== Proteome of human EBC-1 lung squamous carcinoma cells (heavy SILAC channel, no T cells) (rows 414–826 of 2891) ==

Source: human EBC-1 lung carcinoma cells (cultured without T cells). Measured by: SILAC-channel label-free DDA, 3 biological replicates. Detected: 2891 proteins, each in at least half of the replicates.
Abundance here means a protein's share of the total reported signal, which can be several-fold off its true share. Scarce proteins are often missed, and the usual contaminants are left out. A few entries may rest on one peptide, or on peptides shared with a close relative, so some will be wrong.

UBE2V2 (Ubiquitin-conjugating enzyme E2 variant 2): 0.039%; STMN1 (Stathmin): 0.039%; PSMD2 (26S proteasome non-ATPase regulatory subunit 2): 0.039%; YWHAH (14-3-3 protein eta): 0.039%; MATR3 (Matrin-3): 0.039%; BCLAF1 (Bcl-2-associated transcription factor 1): 0.038%; SP100 (Nuclear autoantigen Sp-100): 0.038%; PAFAH1B2 (Platelet-activating factor acetylhydrolase IB subunit alpha2): 0.038%; ELOC (Elongin-C): 0.038%; G6PD (Glucose-6-phosphate 1-dehydrogenase): 0.038%; COX6B1 (Cytochrome c oxidase subunit 6B1): 0.038%; EIF3F (Eukaryotic translation initiation factor 3 subunit F): 0.038%; BAG2 (BAG family molecular chaperone regulator 2): 0.038%; SCARB2 (Lysosome membrane protein 2): 0.037%; RPRD1B (Regulation of nuclear pre-mRNA domain-containing protein 1B): 0.037%; DNAJB11 (DnaJ homolog subfamily B member 11): 0.037%; BTF3 (Transcription factor BTF3): 0.037%; FH (Fumarate hydratase, mitochondrial): 0.037%; SERPINH1 (Serpin H1): 0.037%; PGRMC2 (Membrane-associated progesterone receptor component 2): 0.037%.
NONO (Non-POU domain-containing octamer-binding protein): 0.037%; HMGA1 (High mobility group protein HMG-I/HMG-Y): 0.037%; MIX23 (Protein MIX23): 0.037%; USO1 (General vesicular transport factor p115): 0.037%; ATXN2L (Ataxin-2-like protein): 0.037%; EFHD2 (EF-hand domain-containing protein D2): 0.037%; ASAH1 (Acid ceramidase): 0.036%; ACO2 (Aconitate hydratase, mitochondrial): 0.036%; IQGAP1 (Ras GTPase-activating-like protein IQGAP1): 0.036%; LIMA1 (LIM domain and actin-binding protein 1): 0.036%; MCFD2 (Multiple coagulation factor deficiency protein 2): 0.036%; TBCA (Tubulin-specific chaperone A): 0.036%; CHERP (Calcium homeostasis endoplasmic reticulum protein): 0.036%; RTN4 (Reticulon-4): 0.036%; PML (Protein PML): 0.036%; NUDC (Nuclear migration protein nudC): 0.036%; SNRPA1 (U2 small nuclear ribonucleoprotein A'): 0.035%; EFTUD2 (116 kDa U5 small nuclear ribonucleoprotein component): 0.035%; NME1 (Nucleoside diphosphate kinase A): 0.035%; TOMM34 (Mitochondrial import receptor subunit TOM34): 0.035%.
SNRPC (U1 small nuclear ribonucleoprotein C): 0.035%; UBE2I (SUMO-conjugating enzyme UBC9): 0.035%; CNDP2 (Cytosolic non-specific dipeptidase): 0.035%; BTF3L4 (Transcription factor BTF3 homolog 4): 0.035%; S100A13 (Protein S100-A13): 0.035%; NDUFAB1 (Acyl carrier protein, mitochondrial): 0.035%; PSME3 (Proteasome activator complex subunit 3): 0.035%; DARS1 (Aspartate--tRNA ligase, cytoplasmic): 0.035%; SF3B3 (Splicing factor 3B subunit 3): 0.035%; THRAP3 (Thyroid hormone receptor-associated protein 3): 0.035%; ANXA11 (Annexin A11): 0.035%; TES (Testin): 0.035%; DAZAP1 (DAZ-associated protein 1): 0.035%; CSNK2B (Casein kinase II subunit beta): 0.034%; CLTB (Clathrin light chain B): 0.034%; RAB1B (Ras-related protein Rab-1B): 0.034%; DDB1 (DNA damage-binding protein 1): 0.034%; FKBP3 (Peptidyl-prolyl cis-trans isomerase FKBP3): 0.034%; ITGA6 (Integrin alpha-6): 0.034%; DLST (Dihydrolipoyllysine-residue succinyltransferase component of 2-oxoglutarate dehydrogenase complex, mitochondrial): 0.033%.
PNN (Pinin): 0.033%; TMX3 (Protein disulfide-isomerase TMX3): 0.033%; NDRG1 (Protein NDRG1): 0.033%; TMED4 (Transmembrane emp24 domain-containing protein 4): 0.033%; PTRHD1 (Putative peptidyl-tRNA hydrolase PTRHD1): 0.033%; GNS (N-acetylglucosamine-6-sulfatase): 0.033%; DNAJC9 (DnaJ homolog subfamily C member 9): 0.033%; COPB1 (Coatomer subunit beta): 0.033%; HPCAL1/HPCA (Hippocalcin-like protein 1): 0.033%; H2AZ2/H2AZ1 (Histone H2A.V): 0.033%; RPLP0/RPLP0P6 (Large ribosomal subunit protein uL10): 0.033%; SNW1 (SNW domain-containing protein 1): 0.032%; SRSF5 (Serine/arginine-rich splicing factor 5): 0.032%; UBA1 (Ubiquitin-like modifier-activating enzyme 1): 0.032%; RPS17 (Small ribosomal subunit protein eS17): 0.032%; UQCRB (Cytochrome b-c1 complex subunit 7): 0.032%; DNAJC8 (DnaJ homolog subfamily C member 8): 0.032%; STAU1 (Double-stranded RNA-binding protein Staufen homolog 1): 0.032%; CHMP4B (Charged multivesicular body protein 4b): 0.032%; FAM162A (Protein FAM162A): 0.032%.
SCRIB (Protein scribble homolog): 0.032%; CMPK1 (UMP-CMP kinase): 0.031%; GCSH (Glycine cleavage system H protein, mitochondrial): 0.031%; UBAP2L (Ubiquitin-associated protein 2-like): 0.031%; CLTA (Clathrin light chain A): 0.031%; ATL3 (Atlastin-3): 0.031%; PA2G4 (Proliferation-associated protein 2G4): 0.031%; FAM50A (Protein FAM50A): 0.031%; SLC25A10 (Mitochondrial dicarboxylate carrier): 0.031%; CAT (Catalase): 0.031%; YLPM1 (YLP motif-containing protein 1): 0.031%; TXNRD1 (Thioredoxin reductase 1, cytoplasmic): 0.03%; SKP1 (S-phase kinase-associated protein 1): 0.03%; DDX17 (Probable ATP-dependent RNA helicase DDX17): 0.03%; RAB10 (Ras-related protein Rab-10): 0.03%; PCYT1A (Choline-phosphate cytidylyltransferase A): 0.03%; ATP1B3 (Sodium/potassium-transporting ATPase subunit beta-3): 0.03%; MARCKS (Myristoylated alanine-rich C-kinase substrate): 0.03%; PXN (Paxillin): 0.03%; MT-CO2 (Cytochrome c oxidase subunit 2): 0.03%.
PPIF (Peptidyl-prolyl cis-trans isomerase F, mitochondrial): 0.03%; CYCS (Cytochrome c): 0.03%; CTNNB1 (Catenin beta-1): 0.03%; PACSIN2 (Protein kinase C and casein kinase substrate in neurons protein 2): 0.03%; DUT (Deoxyuridine 5'-triphosphate nucleotidohydrolase, mitochondrial): 0.03%; SERBP1 (SERPINE1 mRNA-binding protein 1): 0.03%; UQCRC1 (Cytochrome b-c1 complex subunit 1, mitochondrial): 0.03%; MCM6 (DNA replication licensing factor MCM6): 0.029%; TJP2 (Tight junction protein 2): 0.029%; DDT/DDTL (D-dopachrome decarboxylase): 0.029%; ELOB (Elongin-B): 0.029%; CBR1 (Carbonyl reductase [NADPH] 1): 0.029%; SGTA (Small glutamine-rich tetratricopeptide repeat-containing protein alpha): 0.029%; ITGB6 (Integrin beta-6): 0.029%; PFDN5 (Prefoldin subunit 5): 0.029%; U2AF2 (Splicing factor U2AF 65 kDa subunit): 0.029%; SUMF2 (Inactive C-alpha-formylglycine-generating enzyme 2): 0.029%; GTF2F2 (General transcription factor IIF subunit 2): 0.028%; PCMT1 (Protein-L-isoaspartate(D-aspartate) O-methyltransferase): 0.028%; LYPLA1 (Acyl-protein thioesterase 1): 0.028%.
RPS3 (Small ribosomal subunit protein uS3): 0.028%; CCT3 (T-complex protein 1 subunit gamma): 0.028%; GLOD4 (Glyoxalase domain-containing protein 4): 0.028%; SAFB (Scaffold attachment factor B1): 0.028%; ITGAV (Integrin alpha-V): 0.028%; AK4 (Adenylate kinase 4, mitochondrial): 0.028%; GTF2F1 (General transcription factor IIF subunit 1): 0.028%; GLS (Glutaminase kidney isoform, mitochondrial): 0.028%; LRPAP1 (Alpha-2-macroglobulin receptor-associated protein): 0.028%; SRP9 (Signal recognition particle 9 kDa protein): 0.028%; PRKDC (DNA-dependent protein kinase catalytic subunit): 0.028%; MCM3 (DNA replication licensing factor MCM3): 0.028%; DDRGK1 (DDRGK domain-containing protein 1): 0.028%; SNX1 (Sorting nexin-1): 0.028%; FSCN1 (Fascin): 0.028%; GLRX3 (Glutaredoxin-3): 0.028%; ANP32E (Acidic leucine-rich nuclear phosphoprotein 32 family member E): 0.027%; TIMM10 (Mitochondrial import inner membrane translocase subunit Tim10): 0.027%; NAP1L4 (Nucleosome assembly protein 1-like 4): 0.027%; CCT5 (T-complex protein 1 subunit epsilon): 0.027%.
CDC5L (Cell division cycle 5-like protein): 0.027%; HNRNPA0 (Heterogeneous nuclear ribonucleoprotein A0): 0.027%; SEC61B (Protein transport protein Sec61 subunit beta): 0.027%; CLIP1 (CAP-Gly domain-containing linker protein 1): 0.027%; RPN2 (Dolichyl-diphosphooligosaccharide--protein glycosyltransferase subunit 2): 0.027%; DSG2 (Desmoglein-2): 0.027%; TXNDC17 (Thioredoxin domain-containing protein 17): 0.027%; DNAJC11 (DnaJ homolog subfamily C member 11): 0.026%; MRE11 (Double-strand break repair protein MRE11): 0.026%; LONP1 (Lon protease homolog, mitochondrial): 0.026%; PSMD9 (26S proteasome non-ATPase regulatory subunit 9): 0.026%; SEPTIN9 (Septin-9): 0.026%; CCT8 (T-complex protein 1 subunit theta): 0.026%; MISP (Mitotic interactor and substrate of PLK1): 0.026%; HINT2 (Adenosine 5'-monophosphoramidase HINT2): 0.026%; LAMP1 (Lysosome-associated membrane glycoprotein 1): 0.026%; DBNL (Drebrin-like protein): 0.026%; IDH1 (Isocitrate dehydrogenase [NADP] cytoplasmic): 0.026%; AARS1 (Alanine--tRNA ligase, cytoplasmic): 0.026%; PITRM1 (Presequence protease, mitochondrial): 0.026%.
CDK5RAP3 (CDK5 regulatory subunit-associated protein 3): 0.025%; DSTN (Destrin): 0.025%; OPA1 (Dynamin-like GTPase OPA1, mitochondrial): 0.025%; GORASP2 (Golgi reassembly-stacking protein 2): 0.025%; CNN3 (Calponin-3): 0.025%; RPRD1A (Regulation of nuclear pre-mRNA domain-containing protein 1A): 0.025%; CCDC47 (PAT complex subunit CCDC47): 0.025%; EIF2S3/EIF2S3B (Eukaryotic translation initiation factor 2 subunit 3): 0.025%; RCC1 (Regulator of chromosome condensation): 0.025%; IL18 (Interleukin-18): 0.025%; LRRFIP1 (Leucine-rich repeat flightless-interacting protein 1): 0.025%; LGMN (Legumain): 0.025%; NANS (N-acetylneuraminate-9-phosphate synthase): 0.025%; ECHS1 (Enoyl-CoA hydratase, mitochondrial): 0.025%; LSM8 (U6 snRNA-associated Sm-like protein LSm8): 0.025%; SF3A1 (Splicing factor 3A subunit 1): 0.025%; JPT2 (Jupiter microtubule associated homolog 2): 0.024%; HLA-B (HLA class I histocompatibility antigen, B alpha chain): 0.024%; CSTB (Cystatin-B): 0.024%; LAMB3 (Laminin subunit beta-3): 0.024%.
EIF4G1 (Eukaryotic translation initiation factor 4 gamma 1): 0.024%; IMPDH2 (Inosine-5'-monophosphate dehydrogenase 2): 0.024%; LIN7C (Protein lin-7 homolog C): 0.024%; DPY30 (Protein dpy-30 homolog): 0.024%; S100A16 (Protein S100-A16): 0.024%; MAPRE1 (Microtubule-associated protein RP/EB family member 1): 0.024%; SLC25A5 (ADP/ATP translocase 2): 0.024%; LAP3 (Cytosol aminopeptidase): 0.024%; GIGYF2 (GRB10-interacting GYF protein 2): 0.024%; EIF3K (Eukaryotic translation initiation factor 3 subunit K): 0.024%; RBM4 (RNA-binding protein 4): 0.024%; PSMD1 (26S proteasome non-ATPase regulatory subunit 1): 0.024%; BAIAP2 (BAR/IMD domain-containing adapter protein 2): 0.024%; SRP14 (Signal recognition particle 14 kDa protein): 0.024%; OCIAD1 (OCIA domain-containing protein 1): 0.024%; EZR (Ezrin): 0.024%; CLIC4 (Chloride intracellular channel protein 4): 0.023%; HSPH1 (Heat shock protein 105 kDa): 0.023%; AHCY (Adenosylhomocysteinase): 0.023%; ILF2 (Interleukin enhancer-binding factor 2): 0.023%.
SNRNP200 (U5 small nuclear ribonucleoprotein 200 kDa helicase): 0.023%; TRIM4 (E3 ubiquitin-protein ligase TRIM4): 0.023%; G3BP2 (Ras GTPase-activating protein-binding protein 2): 0.023%; STRAP (Serine-threonine kinase receptor-associated protein): 0.023%; CAPZB (F-actin-capping protein subunit beta): 0.023%; TFG (Protein TFG): 0.023%; RUVBL1 (RuvB-like 1): 0.023%; PRPF19 (Pre-mRNA-processing factor 19): 0.023%; VAT1 (Synaptic vesicle membrane protein VAT-1 homolog): 0.023%; COX17 (Cytochrome c oxidase copper chaperone): 0.023%; ZRANB2 (Zinc finger Ran-binding domain-containing protein 2): 0.023%; COPG1 (Coatomer subunit gamma-1): 0.023%; COX4I1 (Cytochrome c oxidase subunit 4 isoform 1, mitochondrial): 0.023%; DDX5 (Probable ATP-dependent RNA helicase DDX5): 0.023%; PFDN2 (Prefoldin subunit 2): 0.023%; USP14 (Ubiquitin carboxyl-terminal hydrolase 14): 0.023%; LAMTOR1 (Ragulator complex protein LAMTOR1): 0.023%; IGF2R (Cation-independent mannose-6-phosphate receptor): 0.023%; DLG1 (Disks large homolog 1): 0.023%; CCDC6 (Coiled-coil domain-containing protein 6): 0.022%.
VAMP2 (Vesicle-associated membrane protein 2): 0.022%; MBNL1 (Muscleblind-like protein 1): 0.022%; RPS3A (Small ribosomal subunit protein eS1): 0.022%; PPP1R14B (Protein phosphatase 1 regulatory subunit 14B): 0.022%; TMEM33 (Transmembrane protein 33): 0.022%; SYNJ2BP (Synaptojanin-2-binding protein): 0.022%; MCM4 (DNA replication licensing factor MCM4): 0.022%; PDCD5 (Programmed cell death protein 5): 0.022%; SEPHS1 (Selenide, water dikinase 1): 0.022%; SF3B5 (Splicing factor 3B subunit 5): 0.022%; ZYX (Zyxin): 0.022%; TPRKB (EKC/KEOPS complex subunit TPRKB): 0.022%, seen in 2 of 3; SEC16A (Protein transport protein Sec16A): 0.022%; NQO1 (NAD(P)H dehydrogenase [quinone] 1): 0.022%; RACK1 (Small ribosomal subunit protein RACK1): 0.022%; PSMD11 (26S proteasome non-ATPase regulatory subunit 11): 0.022%; PPP1R12A (Protein phosphatase 1 regulatory subunit 12A): 0.022%; VAMP8 (Vesicle-associated membrane protein 8): 0.022%; DDAH1 (N(G),N(G)-dimethylarginine dimethylaminohydrolase 1): 0.022%; SNRPD2 (Small nuclear ribonucleoprotein Sm D2): 0.021%.
SSR1 (Translocon-associated protein subunit alpha): 0.021%; UBXN1 (UBX domain-containing protein 1): 0.021%; CIAPIN1 (Anamorsin): 0.021%; FEN1 (Flap endonuclease 1): 0.021%; CUX1 (Homeobox protein cut-like 1): 0.021%; RCC1L (RCC1-like G exchanging factor-like protein): 0.021%, seen in 2 of 3; UBXN7 (UBX domain-containing protein 7): 0.021%; CLNS1A (Methylosome subunit pICln): 0.021%; ETFB (Electron transfer flavoprotein subunit beta): 0.021%; ARFIP1 (Arfaptin-1): 0.021%; INF2 (Inverted formin-2): 0.021%; ALDOC (Fructose-bisphosphate aldolase C): 0.021%; KLC1 (Kinesin light chain 1): 0.021%; HNRNPUL2 (Heterogeneous nuclear ribonucleoprotein U-like protein 2): 0.021%; VBP1 (Prefoldin subunit 3): 0.021%; ARPC5L (Actin-related protein 2/3 complex subunit 5-like protein): 0.021%; IFT27 (Intraflagellar transport protein 27 homolog): 0.02%; HNRNPR (Heterogeneous nuclear ribonucleoprotein R): 0.02%; SH3GL1 (Endophilin-A2): 0.02%; SHMT2 (Serine hydroxymethyltransferase, mitochondrial): 0.02%.
APLP2 (Amyloid beta precursor like protein 2): 0.02%; EIF6 (Eukaryotic translation initiation factor 6): 0.02%; ACTR3 (Actin-related protein 3): 0.02%; SCRN1 (Secernin-1): 0.02%; ZNF185 (Zinc finger protein 185): 0.02%; RCN2 (Reticulocalbin-2): 0.02%; SEPTIN2 (Septin-2): 0.02%; NUDT5 (ADP-sugar pyrophosphatase): 0.02%; STOML2 (Stomatin-like protein 2, mitochondrial): 0.02%; EDF1 (Endothelial differentiation-related factor 1): 0.02%; PSME2 (Proteasome activator complex subunit 2): 0.02%; PCNP (PEST proteolytic signal-containing nuclear protein): 0.02%; HSPA4 (Heat shock 70 kDa protein 4): 0.02%; CCT6A (T-complex protein 1 subunit zeta): 0.02%; CDC42 (Cell division control protein 42 homolog): 0.02%; NDUFA8 (NADH dehydrogenase [ubiquinone] 1 alpha subcomplex subunit 8): 0.02%; MAVS (Mitochondrial antiviral-signaling protein): 0.02%; SART1 (U4/U6.U5 tri-snRNP-associated protein 1): 0.02%; IK (Protein Red): 0.019%; PHPT1 (14 kDa phosphohistidine phosphatase): 0.019%.
DENR (Density-regulated protein): 0.019%; NHP2 (H/ACA ribonucleoprotein complex subunit 2): 0.019%; PPA2 (Inorganic pyrophosphatase 2, mitochondrial): 0.019%; HDLBP (Vigilin): 0.019%; STMN2 (Stathmin-2): 0.019%; PRKAR1A (cAMP-dependent protein kinase type I-alpha regulatory subunit): 0.019%; DYNLRB1 (Dynein light chain roadblock-type 1): 0.019%; PHB2 (Prohibitin-2): 0.019%; WBP11 (WW domain-binding protein 11): 0.019%; NELFE (Negative elongation factor E): 0.019%; CORO1C (Coronin-1C): 0.019%; RPS18 (Small ribosomal subunit protein uS13): 0.019%; KIF5B (Kinesin-1 heavy chain): 0.019%; BASP1 (Brain acid soluble protein 1): 0.019%; DPYSL2 (Dihydropyrimidinase-related protein 2): 0.019%; SNRNP70 (U1 small nuclear ribonucleoprotein 70 kDa): 0.019%; TERF2IP (Telomeric repeat-binding factor 2-interacting protein 1): 0.019%; STK24 (Serine/threonine-protein kinase 24): 0.019%; TMED10 (Transmembrane emp24 domain-containing protein 10): 0.019%; BOLA2 (BolA-like protein 2): 0.019%.
NUP54 (Nucleoporin p54): 0.019%; HLA-E (HLA class I histocompatibility antigen, alpha chain E): 0.019%; TIMM8B (Mitochondrial import inner membrane translocase subunit Tim8 B): 0.019%; NPEPPS (Puromycin-sensitive aminopeptidase): 0.019%; GRHPR (Glyoxylate reductase/hydroxypyruvate reductase): 0.019%; EIF3G (Eukaryotic translation initiation factor 3 subunit G): 0.019%; UBE2K (Ubiquitin-conjugating enzyme E2 K): 0.019%; CBX5 (Chromobox protein homolog 5): 0.018%; HCFC1 (Host cell factor 1): 0.018%; ARHGDIA (Rho GDP-dissociation inhibitor 1): 0.018%; CCT4 (T-complex protein 1 subunit delta): 0.018%; NPM3 (Nucleoplasmin-3): 0.018%; ACADVL (Very long-chain specific acyl-CoA dehydrogenase, mitochondrial): 0.018%; BAG6 (Large proline-rich protein BAG6): 0.018%; GDI2 (Rab GDP dissociation inhibitor beta): 0.018%; NHERF1 (Na(+)/H(+) exchange regulatory cofactor NHE-RF1): 0.018%; TXN2 (Thioredoxin, mitochondrial): 0.018%; MARCKSL1 (MARCKS-related protein): 0.018%; CD9 (CD9 antigen): 0.018%; EIF4E (Eukaryotic translation initiation factor 4E): 0.018%.
MYCBP (c-Myc-binding protein): 0.018%; NOL3 (Nucleolar protein 3): 0.018%; MTDH (Protein LYRIC): 0.018%; SNAP23 (Synaptosomal-associated protein 23): 0.018%; MTHFD1 (C-1-tetrahydrofolate synthase, cytoplasmic): 0.018%; FKBP4 (Peptidyl-prolyl cis-trans isomerase FKBP4): 0.018%; NACA (Nascent polypeptide-associated complex subunit alpha, muscle-specific form): 0.018%; CTSA (Lysosomal protective protein): 0.018%; NAPA (Alpha-soluble NSF attachment protein): 0.018%; SMAP (Small acidic protein): 0.017%; CUTA (Protein CutA): 0.017%; CS (Citrate synthase, mitochondrial): 0.017%; AK1 (Adenylate kinase isoenzyme 1): 0.017%; RAB7A (Ras-related protein Rab-7a): 0.017%; AIP (AH receptor-interacting protein): 0.017%; PALM2AKAP2 (PALM2-AKAP2 fusion protein): 0.017%; HEBP1 (Heme-binding protein 1): 0.017%; ACAA1 (3-ketoacyl-CoA thiolase, peroxisomal): 0.017%; TRMT112 (Multifunctional methyltransferase subunit TRM112-like protein): 0.017%; APMAP (Adipocyte plasma membrane-associated protein): 0.017%.
THBS1 (Thrombospondin-1): 0.017%; LACTB2 (Endoribonuclease LACTB2): 0.017%; NDUFB10 (NADH dehydrogenase [ubiquinone] 1 beta subcomplex subunit 10): 0.017%; CCDC124 (Coiled-coil domain-containing protein 124): 0.017%; SAE1 (SUMO-activating enzyme subunit 1): 0.017%; EIF2S1 (Eukaryotic translation initiation factor 2 subunit 1): 0.017%; EGFR (Epidermal growth factor receptor): 0.017%; DFFA (DNA fragmentation factor subunit alpha): 0.017%; PSMD10 (26S proteasome non-ATPase regulatory subunit 10): 0.017%; STX12 (Syntaxin-12): 0.017%; RBMX (RNA-binding motif protein, X chromosome): 0.017%; CARHSP1 (Calcium-regulated heat-stable protein 1): 0.017%; POLD4 (DNA polymerase delta subunit 4): 0.017%, seen in 2 of 3; PHGDH (D-3-phosphoglycerate dehydrogenase): 0.017%; RANBP2 (E3 SUMO-protein ligase RanBP2): 0.017%; EEF1A2 (Elongation factor 1-alpha 2): 0.017%; ENSA (Alpha-endosulfine): 0.017%; H1-4 (Histone H1.4): 0.017%; EPCAM (Epithelial cell adhesion molecule): 0.017%; CFDP1 (Craniofacial development protein 1): 0.017%.
RPA3 (Replication protein A 14 kDa subunit): 0.017%; UQCRFS1/UQCRFS1P1 (Cytochrome b-c1 complex subunit Rieske, mitochondrial): 0.017%; PSMA7 (Proteasome subunit alpha type-7): 0.017%; CAPZA2 (F-actin-capping protein subunit alpha-2): 0.017%; CDC37 (Hsp90 co-chaperone Cdc37): 0.017%; HM13 (Signal peptide peptidase): 0.017%; PBDC1 (Protein PBDC1): 0.016%; NUCB2 (Nucleobindin-2): 0.016%; ATP5ME (ATP synthase F(0) complex subunit e, mitochondrial): 0.016%; EIF1AX (Eukaryotic translation initiation factor 1A, X-chromosomal): 0.016%; DTYMK (Thymidylate kinase): 0.016%; CAPN2 (Calpain-2 catalytic subunit): 0.016%; SYPL1 (Synaptophysin-like protein 1): 0.016%; TCERG1 (Transcription elongation regulator 1): 0.016%; DIAPH1 (Protein diaphanous homolog 1): 0.016%; MCM2 (DNA replication licensing factor MCM2): 0.016%; UACA (Uveal autoantigen with coiled-coil domains and ankyrin repeats): 0.016%; YBX3 (Y-box-binding protein 3): 0.016%; LTA4H (Leukotriene A-4 hydrolase): 0.016%; IMUP (Immortalization up-regulated protein): 0.016%.
TIMM8A (Mitochondrial import inner membrane translocase subunit Tim8 A): 0.016%; CNBP (CCHC-type zinc finger nucleic acid binding protein): 0.016%; GRWD1 (Glutamate-rich WD repeat-containing protein 1): 0.016%; STX7 (Syntaxin-7): 0.016%; SDF4 (45 kDa calcium-binding protein): 0.016%; LAMC2 (Laminin subunit gamma-2): 0.016%; UBE2D3 (Ubiquitin-conjugating enzyme E2 D3): 0.016%; UBE2M (NEDD8-conjugating enzyme Ubc12): 0.016%; RPL17 (Large ribosomal subunit protein uL22): 0.016%; KGD4 (Alpha-ketoglutarate dehydrogenase component 4): 0.016%; ANXA7 (Annexin A7): 0.016%; NUP50 (Nuclear pore complex protein Nup50): 0.016%; EVPL (Envoplakin): 0.016%; GLRX5 (Glutaredoxin-related protein 5, mitochondrial): 0.016%; TCOF1 (Treacle protein): 0.016%; NDUFA5 (NADH dehydrogenase [ubiquinone] 1 alpha subcomplex subunit 5): 0.015%; MRRF (Ribosome-recycling factor, mitochondrial): 0.015%; PLAUR (Urokinase plasminogen activator surface receptor): 0.015%; ADPRS (ADP-ribosylhydrolase ARH3): 0.015%; FIP1L1 (Pre-mRNA 3'-end-processing factor FIP1): 0.015%.
TRIP11 (Thyroid receptor-interacting protein 11): 0.015%; PABPN1 (Polyadenylate-binding protein 2): 0.015%; C8orf33 (UPF0488 protein C8orf33): 0.015%; LSM4 (U6 snRNA-associated Sm-like protein LSm4): 0.015%; CYB5R3 (NADH-cytochrome b5 reductase 3): 0.015%; GSN (Gelsolin): 0.015%; HADHA (Trifunctional enzyme subunit alpha, mitochondrial): 0.015%; COPE (Coatomer subunit epsilon): 0.015%; CRABP2 (Cellular retinoic acid-binding protein 2): 0.015%; SNX3 (Sorting nexin-3): 0.015%; CAVIN1 (Caveolae-associated protein 1): 0.015%; FAM136A (Protein FAM136A): 0.015%; JPT1 (Jupiter microtubule associated homolog 1): 0.015%.